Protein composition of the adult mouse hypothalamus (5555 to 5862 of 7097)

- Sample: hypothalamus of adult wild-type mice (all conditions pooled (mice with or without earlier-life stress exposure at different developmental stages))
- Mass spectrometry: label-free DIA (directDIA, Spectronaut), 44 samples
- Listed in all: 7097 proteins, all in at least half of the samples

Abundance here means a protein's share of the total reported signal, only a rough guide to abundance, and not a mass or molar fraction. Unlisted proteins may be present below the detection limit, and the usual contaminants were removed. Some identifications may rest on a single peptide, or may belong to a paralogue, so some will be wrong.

5555. Mad2l1 [Q9Z1B5]	8.1 ppm
5556. Phax [Q9JJT9]	8.1 ppm
5557. Xrcc5 [P27641]	8.1 ppm
5558. Ift27 [Q9D0P8]	8.1 ppm
5559. Hsd17b7 [O88736]	8.1 ppm
5560. Sephs2 [P97364]	8.1 ppm
5561. Hrh1 [P70174]	8.1 ppm
5562. Lima1 [Q9ERG0]	8.1 ppm
5563. Ulk3 [Q3U3Q1]	8.1 ppm
5564. Aoc3 [O70423]	8.1 ppm
5565. Dkk3 [Q9QUN9]	8.1 ppm
5566. N4bp2l1 [Q3V2Q8]	8.1 ppm
5567. Fhip1b [Q3U2I3]	8.1 ppm
5568. Nudt14 [Q9D142]	8.1 ppm
5569. Sec63 [Q8VHE0]	8.1 ppm
5570. Atp6v0a2 [P15920]	8.1 ppm
5571. Exosc7 [Q9D0M0]	8.1 ppm
5572. Chka [O54804]	8.1 ppm
5573. Scn9a [Q62205]	8.1 ppm
5574. Slc10a4 [Q3UEZ8]	8.1 ppm
5575. Ddx25 [Q9QY15]	8.1 ppm
5576. Sumf2 [Q8BPG6]	8.1 ppm
5577. Bckdk [O55028]	8 ppm
5578. Q9QXA1	8 ppm
5579. Rbm15 [Q0VBL3]	8 ppm
5580. Thra [P63058]	8 ppm
5581. Ncor2 [E9Q9V3]	8 ppm
5582. Cbx4 [O55187]	8 ppm
5583. Senp3 [Q9EP97]	8 ppm
5584. Chd3 [B1AR17]	8 ppm
5585. Dcaf5 [Q80T85]	8 ppm
5586. Slc25a17 [O70579]	8 ppm
5587. Ikbkg [O88522]	8 ppm
5588. Rhbdl1 [Q8VC82]	8 ppm
5589. Lmf1 [Q3U3R4]	8 ppm
5590. Sbf2 [E9PXF8]	8 ppm
5591. Dcun1d2 [Q8BZJ7]	8 ppm
5592. Igsf3 [Q6ZQA6]	8 ppm
5593. Snx10 [Q9CWT3]	8 ppm
5594. Pde1c [Q64338]	7.9 ppm
5595. Rab2b [P59279]	7.9 ppm
5596. Rassf5 [Q5EBH1]	7.9 ppm
5597. Pbx3 [O35317]	7.9 ppm
5598. Myo5b [P21271]	7.9 ppm
5599. Cd36 [Q08857]	7.9 ppm
5600. Dph1 [Q5NCQ5]	7.9 ppm
5601. Ddx18 [Q8K363]	7.9 ppm
5602. Echdc3 [Q9D7J9]	7.9 ppm
5603. Tefm [Q5SSK3]	7.9 ppm
5604. Nup153 [E9Q3G8]	7.9 ppm
5605. Tor1b [Q9ER41]	7.9 ppm
5606. Mtus2 [Q3UHD3]	7.9 ppm
5607. Mzt1 [Q8BUR9]	7.9 ppm
5608. Znf330 [Q922H9]	7.9 ppm
5609. Stau2 [Q8CJ67]	7.9 ppm
5610. Tmlhe [Q91ZE0]	7.9 ppm
5611. Pald1 [P70261]	7.9 ppm
5612. Mttp [O08601]	7.9 ppm
5613. Smyd2 [Q8R5A0]	7.9 ppm
5614. Klkb1 [P26262]	7.9 ppm
5615. Ube2e1 [P52482]	7.9 ppm
5616. Tnip1 [Q9WUU8]	7.9 ppm
5617. Rbp4 [Q00724]	7.9 ppm
5618. Gpr165 [Q3V3A3]	7.9 ppm
5619. Zc3h11a [Q6NZF1]	7.9 ppm
5620. Wdr19 [Q3UGF1]	7.9 ppm
5621. Mtrf1l [Q8BJU9]	7.9 ppm
5622. Cdk7 [Q03147]	7.8 ppm
5623. Phlpp1 [Q8CHE4]	7.8 ppm
5624. Zrsr2-ps1 [Q64707]	7.8 ppm
5625. Ptpn4 [Q9WU22]	7.8 ppm
5626. Rhobtb2 [Q91V93]	7.8 ppm
5627. Marchf6 [Q6ZQ89]	7.8 ppm
5628. Sorcs3 [Q8VI51]	7.8 ppm
5629. Mrpl14 [Q9D1I6]	7.8 ppm
5630. Mtif2 [Q91YJ5]	7.8 ppm
5631. Scpep1 [Q920A5]	7.8 ppm
5632. Orai1 [Q8BWG9]	7.8 ppm
5633. Kank3 [Q9Z1P7]	7.8 ppm
5634. Klhdc9 [Q3USL1]	7.8 ppm
5635. Ptgis [O35074]	7.8 ppm
5636. Anapc10 [Q8K2H6]	7.8 ppm
5637. Rab3ip [Q68EF0]	7.8 ppm
5638. Ift25 [Q9D6H2]	7.8 ppm
5639. Trmt6 [Q8CE96]	7.8 ppm
5640. Dhcr7 [O88455]	7.8 ppm
5641. Atg2a [Q6P4T0]	7.8 ppm
5642. Xrn1 [A0A087WQN7]	7.8 ppm
5643. Rpp30 [O88796]	7.8 ppm
5644. Dgkz [A2AHJ7]	7.8 ppm
5645. Itga7 [Q61738]	7.8 ppm
5646. Stag1 [Q9D3E6]	7.7 ppm
5647. Gfod2 [Q9CYH5]	7.7 ppm
5648. Dapk3 [O54784]	7.7 ppm
5649. Nme7 [Q9QXL8]	7.7 ppm
5650. Tbc1d20 [Q9D9I4]	7.7 ppm
5651. Tmem248 [Q3TBN1]	7.7 ppm
5652. Pdgfrb [P05622]	7.7 ppm
5653. Brinp3 [Q499E0]	7.7 ppm
5654. Phka2 [Q8BWJ3]	7.7 ppm
5655. Terf2ip [Q91VL8]	7.7 ppm
5656. Palld [Q9ET54]	7.7 ppm
5657. Icam2 [P35330]	7.7 ppm
5658. Sun1 [Q9D666]	7.7 ppm
5659. Bbln [P58686]	7.7 ppm
5660. Ctcf [Q61164]	7.7 ppm
5661. Csnk1g2 [Q8BVP5]	7.7 ppm
5662. Crnkl1 [P63154]	7.7 ppm
5663. Ccdc120 [A2AEV7]	7.7 ppm
5664. Klc4 [Q9DBS5]	7.7 ppm
5665. Dcn [P28654]	7.7 ppm
5666. Abhd5 [Q9DBL9]	7.7 ppm
5667. Mtss1 [Q8R1S4]	7.7 ppm
5668. Iws1 [Q8C1D8]	7.7 ppm
5669. Mapk11 [Q9WUI1]	7.7 ppm
5670. Unk [Q8BL48]	7.7 ppm
5671. Isoc2b [Q9DCC7]	7.7 ppm
5672. Dusp15 [Q8R4V2]	7.6 ppm
5673. Dop1b [Q3UHQ6]	7.6 ppm
5674. Aph1a [Q8BVF7]	7.6 ppm
5675. Lin7b [O88951]	7.6 ppm
5676. Nasp [Q99MD9]	7.6 ppm
5677. Osbp2 [Q5QNQ6]	7.6 ppm
5678. Churc1 [Q6DG52]	7.6 ppm
5679. Igf1r [Q60751]	7.6 ppm
5680. Atp11a [P98197]	7.6 ppm
5681. Slc36a1 [Q8K4D3]	7.6 ppm
5682. Ciao1 [Q99KN2]	7.6 ppm
5683. Appbp2 [Q9DAX9]	7.6 ppm
5684. Gpn3 [Q9D3W4]	7.6 ppm
5685. Engase [Q8BX80]	7.6 ppm
5686. Ubtf [P25976]	7.6 ppm
5687. Neto2 [Q8BNJ6]	7.6 ppm
5688. Dus2 [Q9D7B1]	7.6 ppm
5689. Or51v14 [E9PZ66]	7.6 ppm
5690. Abcb9 [Q9JJ59]	7.6 ppm
5691. Adipor1 [Q91VH1]	7.6 ppm
5692. Vps37d [Q810I0]	7.5 ppm
5693. Polr2j [O08740]	7.5 ppm
5694. Mapk8 [Q91Y86]	7.5 ppm
5695. Coq8b [Q566J8]	7.5 ppm
5696. Ncoa1 [P70365]	7.5 ppm
5697. Dapk1 [Q80YE7]	7.5 ppm
5698. Jmjd6 [Q9ERI5]	7.5 ppm
5699. Pde4dip [Q80YT7]	7.5 ppm
5700. Peg3 [Q3URU2]	7.5 ppm
5701. Sec62 [Q8BU14]	7.5 ppm
5702. Dnaaf10 [Q8BGF3]	7.5 ppm
5703. Klhdc8b [Q9D2D9]	7.5 ppm
5704. Mtmr3 [B1ATD4]	7.5 ppm
5705. Pip5k1a [P70182]	7.5 ppm
5706. Trmt1 [Q3TX08]	7.5 ppm
5707. Casp6 [O08738]	7.5 ppm
5708. Mib2 [Q8R516]	7.5 ppm
5709. Plcd4 [Q8K3R3]	7.5 ppm
5710. Actmap [J3QPC3]	7.5 ppm
5711. Hmgn5 [Q9JL35]	7.5 ppm
5712. Cep41 [Q99NF3]	7.5 ppm
5713. Egln1 [Q91YE3]	7.4 ppm
5714. Exosc10 [P56960]	7.4 ppm
5715. Selenon [D3Z2R5]	7.4 ppm
5716. Mpped2 [Q9CZJ0]	7.4 ppm
5717. Actn3 [O88990]	7.4 ppm
5718. Sfxn4 [Q925N1]	7.4 ppm
5719. Usp25 [P57080]	7.4 ppm
5720. Ube2l6 [Q9QZU9]	7.4 ppm
5721. Gramd4 [Q8CB44]	7.4 ppm
5722. Dph6 [Q9CQ28]	7.4 ppm
5723. Xpo6 [Q924Z6]	7.4 ppm
5724. Cachd1 [Q6PDJ1]	7.4 ppm
5725. Acvr1 [P37172]	7.4 ppm
5726. Bak1 [O08734]	7.4 ppm
5727. Ipo11 [Q8K2V6]	7.4 ppm
5728. Inpp5b [Q8K337]	7.4 ppm
5729. TCAIM [Q66JZ4]	7.4 ppm
5730. Cbs [Q91WT9]	7.4 ppm
5731. Unc5c [O08747]	7.4 ppm
5732. Dhx38 [Q80X98]	7.4 ppm
5733. Ccdc9 [Q8VC31]	7.4 ppm
5734. Rmdn2 [Q8BSE0]	7.4 ppm
5735. Ascc2 [Q91WR3]	7.4 ppm
5736. Sra1 [Q80VJ2]	7.4 ppm
5737. Slc18a3 [O35304]	7.4 ppm
5738. Rassf2 [Q8BMS9]	7.4 ppm
5739. Rnf25 [Q9QZR0]	7.3 ppm
5740. Gtf3c3 [Q3TMP1]	7.3 ppm
5741. B4galnt1 [Q09200]	7.3 ppm
5742. Supt4h1a/Supt4h1b [P63271]	7.3 ppm
5743. Bloc1s3 [Q5U5M8]	7.3 ppm
5744. Cert1 [Q9EQG9]	7.3 ppm
5745. Fam185a [Q7TPD2]	7.3 ppm
5746. Fggy [A2AJL3]	7.3 ppm
5747. Dennd4a [E9Q8V6]	7.3 ppm
5748. Brms1l [Q3U1T3]	7.3 ppm
5749. Dvl1 [P51141]	7.3 ppm
5750. Hook1 [Q8BIL5]	7.3 ppm
5751. Col6a3 [E9PWQ3]	7.3 ppm
5752. Col12a1 [Q60847]	7.3 ppm
5753. Pgr15l [Q80T54]	7.3 ppm
5754. Insyn2b [Q6GQV1]	7.3 ppm
5755. Sowahc [Q8C0J6]	7.3 ppm
5756. Scarb2 [O35114]	7.3 ppm
5757. Trip11 [E9Q512]	7.3 ppm
5758. Ago3 [Q8CJF9]	7.3 ppm
5759. Clip4 [Q8CI96]	7.3 ppm
5760. Enpep [P16406]	7.3 ppm
5761. Ccdc97 [Q9DBT3]	7.2 ppm
5762. Eeig1 [Q78T81]	7.2 ppm
5763. Nelfe [P19426]	7.2 ppm
5764. Zfyve21 [Q8VCM3]	7.2 ppm
5765. Nyap1 [Q6PFX7]	7.2 ppm
5766. Pnoc [Q64387]	7.2 ppm
5767. Glce [Q9EPS3]	7.2 ppm
5768. Hexd [Q3U4H6]	7.2 ppm
5769. Bin2 [D3Z6Q9]	7.2 ppm
5770. Robo2 [Q7TPD3]	7.2 ppm
5771. Pdlim1 [O70400]	7.2 ppm
5772. Tspo [P50637]	7.2 ppm
5773. Arln [Q99M08]	7.2 ppm
5774. Sil1 [Q9EPK6]	7.2 ppm
5775. Nop2 [Q922K7]	7.2 ppm
5776. Mad1l1 [Q9WTX8]	7.2 ppm
5777. Prcc [Q9EQC8]	7.2 ppm
5778. Q91WD4 UPF0415 protein C7orf25 homolog	7.2 ppm
5779. Ercc3 [P49135]	7.2 ppm
5780. Ablim3 [Q69ZX8]	7.2 ppm
5781. Nhsl1 [Q8CAF4]	7.2 ppm
5782. Spata2 [Q8K004]	7.2 ppm
5783. Slc30a10 [Q3UVU3]	7.2 ppm
5784. Daglb [Q91WC9]	7.2 ppm
5785. Lmcd1 [Q8VEE1]	7.1 ppm
5786. Mbl2 [P41317]	7.1 ppm
5787. Cwc27 [Q3TKY6]	7.1 ppm
5788. Zfp91 [Q62511]	7.1 ppm
5789. Gabra4 [Q9D6F4]	7.1 ppm
5790. Igtp [Q9DCE9]	7.1 ppm
5791. Tmem275 [A0A0U1RQ45]	7.1 ppm
5792. Dph5 [Q9CWQ0]	7.1 ppm
5793. Ankhd1 [E9PUR0]	7.1 ppm
5794. Kiaa0319 [Q5SZV5]	7.1 ppm
5795. Ctsc [P97821]	7.1 ppm
5796. Rps6ka5 [Q8C050]	7.1 ppm
5797. Drap1 [Q9D6N5]	7.1 ppm
5798. Ei24 [Q61070]	7.1 ppm
5799. Kcnip4 [Q6PHZ8]	7.1 ppm
5800. Zng1 [Q8VEH6]	7.1 ppm
5801. Lyn [P25911]	7.1 ppm
5802. Dgkh [A0A2I3BQ48]	7.1 ppm
5803. Exosc5 [Q9CRA8]	7.1 ppm
5804. Sema4c [Q64151]	7.1 ppm
5805. Crppa [Q5RJG7]	7.1 ppm
5806. Kank4 [Q6P9J5]	7.1 ppm
5807. Slc9a8 [Q8R4D1]	7.1 ppm
5808. Xab2 [Q9DCD2]	7.1 ppm
5809. Coq4 [Q8BGB8]	7.1 ppm
5810. Cacna1i [E9Q7P2]	7.1 ppm
5811. Tubgcp6 [G5E8P0]	7.1 ppm
5812. Mertk [Q60805]	7 ppm
5813. Podxl [Q9R0M4]	7 ppm
5814. Kdm3b [Q6ZPY7]	7 ppm
5815. Ganc [Q8BVW0]	7 ppm
5816. Rnf34 [Q99KR6]	7 ppm
5817. Tns2 [Q8CGB6]	7 ppm
5818. Arpc1b [Q9WV32]	7 ppm
5819. R3hdm1 [E9Q9Q2]	7 ppm
5820. Npr2 [Q6VVW5]	7 ppm
5821. Lrrtm4 [Q80XG9]	7 ppm
5822. Pdcd2 [P46718]	7 ppm
5823. Ifit3 [Q64345]	7 ppm
5824. Ldb1 [P70662]	7 ppm
5825. Arsa [P50428]	7 ppm
5826. Katnal1 [Q8K0T4]	7 ppm
5827. Grip1 [Q925T6]	7 ppm
5828. Fgf13 [P70377]	7 ppm
5829. Tm2d1 [Q99MB3]	7 ppm
5830. Gas2 [P11862]	7 ppm
5831. Sez6 [Q7TSK2]	7 ppm
5832. Irs4 [Q9Z0Y7]	6.9 ppm
5833. Ca3 [P16015]	6.9 ppm
5834. Rbbp5 [Q8BX09]	6.9 ppm
5835. Itch [Q8C863]	6.9 ppm
5836. Ap5z1 [Q3U829]	6.9 ppm
5837. Tesk1 [O70146]	6.9 ppm
5838. Eef1akmt1 [Q9CY45]	6.9 ppm
5839. Ccdc141 [E9Q8Q6]	6.9 ppm
5840. Mtg1 [Q8R2R6]	6.9 ppm
5841. Tmed8 [Q3UHI4]	6.9 ppm
5842. Ppp2r2b [Q6ZWR4]	6.9 ppm
5843. Arhgef40 [Q3UPH7]	6.9 ppm
5844. Klhl36 [Q8R124]	6.9 ppm
5845. Birc2 [Q62210]	6.9 ppm
5846. Snx14 [Q8BHY8]	6.9 ppm
5847. Exosc3 [Q7TQK4]	6.9 ppm
5848. Kcnh1 [Q60603]	6.9 ppm
5849. Rbm6 [Q3ULB0]	6.9 ppm
5850. Xiap [Q60989]	6.9 ppm
5851. Sema6d [Q76KF0]	6.9 ppm
5852. Phactr2 [B1AVN9]	6.9 ppm
5853. Fam217b [A2AJW5]	6.9 ppm
5854. Soat1 [Q61263]	6.9 ppm
5855. Sema7a [Q9QUR8]	6.9 ppm
5856. Dop1a [Q8BL99]	6.9 ppm
5857. Ca4 [Q64444]	6.8 ppm
5858. Bod1l [E9Q6J5]	6.8 ppm
5859. Lmbr1 [Q9JIT0]	6.8 ppm
5860. Bltp2 [Q5SYL3]	6.8 ppm
5861. Kank2 [Q8BX02]	6.8 ppm
5862. Ankrd46 [Q8BTZ5]	6.8 ppm